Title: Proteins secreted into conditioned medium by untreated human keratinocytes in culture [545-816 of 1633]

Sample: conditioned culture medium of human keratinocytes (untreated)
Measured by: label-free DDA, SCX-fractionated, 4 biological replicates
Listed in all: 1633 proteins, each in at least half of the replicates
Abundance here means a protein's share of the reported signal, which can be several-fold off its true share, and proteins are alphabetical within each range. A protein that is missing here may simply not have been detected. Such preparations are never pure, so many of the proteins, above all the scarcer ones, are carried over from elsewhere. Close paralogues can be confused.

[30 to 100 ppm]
ACO2; ACOT7; ACTR1A; ACY1; ADAM17; ADH5; ADK; ADSS2; AHSA1; AIFM1; AK1; ALDH2; ALDH7A1; ALDH9A1; ANXA7; AP1B1; ARCN1.
ARF1/ARF3; ARPC1A; ARSA; ASPRV1; ATIC; ATP6AP2; BAG3; BLVRA; BZW1; C1S; CA12; CAB39; CACYBP; CAD; CANX; CAPN2; CAPZA2.
CARS1; CBX3; CD9; CDA; CES2; CIAPIN1; CLN5; CNBP; COMP; COPA; COPB1; COPB2; COPG1; CORO1B; CORO1C; CRABP2; CRK.
CRYZ; CS; CSE1L; CSPG4; CSRP1; CSTA; CTBS; CTNNA1; CYRIB; DARS1; DBN1; DBNL; DCBLD1; DCBLD2; DCTN1; DCTN2; DDX1.
DIAPH1; DNAJB11; DNAJC3; DNASE2; DPYSL2; DSG2; DST; DYNC1I2; ECH1; ECI1; EDF1; EFNB3; EIF2S1; EIF2S2; EIF3C/EIF3CL; EIF3E; EIF3G.
EIF3I; EIF3J; EIF4B; EIF4G1; EIF4H; EIF5B; EPHA2; EPHA4; EPHB4; EPPK1; EPRS1; ERVMER34-1; ESD; ETF1; FBLIM1; FBN2; FHL1.
FKBP2; FKBP9; FUCA2; G3BP1; GALNT7; GBE1; GCLC; GGCT; GLG1; GNB1; GNS; GPC4; GPX3; GSPT1/GSPT2; GSTM3; HEBP2; HLA-B.
HLA-E; HNRNPAB; HNRNPF; HPRT1; HSPA13; HSPA4L; HSPA9; HUWE1; IFI30; IGFL1; IL18; IL1RN; ILF2; IPO7; ITGA3; ITGB1; KARS1.
KIF5B; KLK8; KRT6A; LAD1; LAMB2; LGALS3; LRG1; MAN1B1; MAPK1; MARCKS; MEMO1; MESD; MFGE8; MGAT5; MIF; MVD; MVP.
NACA; NAGLU; NAP1L4; NAXE; NBL1; NDST1; NECTIN1; NEO1; NIBAN2; NIT2; NOTCH1; NRP1; NSFL1C; NUCKS1; NUDT5; OAF; OLA1.
OTUB1; P3H1; PACSIN2; PAICS; PALLD; PAMR1; PDAP1; PDXK; PEPD; PITHD1; PITPNB; PLIN3; PLXNB2; PNPO; PPP2CB; PPP3CA; PRCP.
PRDX3; PSMB8; PSMC2; PSMC3; PSMC4; PSMC5; PSMD1; PSMD11; PSMD12; PSMD13; PSMD3; PSMD5; PSMD6; PSME2; PTBP1; PTPA; QPCT.
QSOX2; RANBP1; RANGAP1; RARS1; RBM8A; RBMX/RBMXL1; RCC2; RCN1; REXO2; RNASE4; RNASE7; RNASET2; RO60; RPS21; RUVBL1; RUVBL2; S100A10.
S100A13; S100A16; SBDS; SBSN; SEC13; SEC14L2; SEC31A; SEMA3C; SEMA4B; SEPTIN7; SEPTIN9; SERPINB13; SERPINB8; SF3B3; SFRP1; SIAE; SMOC1.
SORD; SPINT2; SPRR1B; SRM; SRSF1; SSB; SSBP1; STMN1; TACSTD2; THOP1; TMOD3; TNFRSF1A; TNFRSF21; TNKS1BP1; TPD52L2; TPP1; TPP2.
TRIM28; TRIM29; TSN; TUBB2A; TWF1; TWF2; TWSG1; TXNL1; UAP1; UBE2D3/UBE2D2; UBE2K; UBE2N; USP5; VAT1; VPS35; XPNPEP1; XRCC5.